Title: Q2VIL8 (RcCTAGE5), Homo sapiens

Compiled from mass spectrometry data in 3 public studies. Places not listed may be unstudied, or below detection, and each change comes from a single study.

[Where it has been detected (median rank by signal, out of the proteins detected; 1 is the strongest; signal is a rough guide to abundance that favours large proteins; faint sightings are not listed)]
Mast97 cells; no. 4500 of 8700 (1 study)
KCNR cells; no. 4800 of 8700 (1 study)
SEM cells; no. 4700 of 8100 (1 study)
MAST109 cells; no. 5100 of 8700 (1 study)
MCF7 cells; no. 5200 of 8900 (1 study)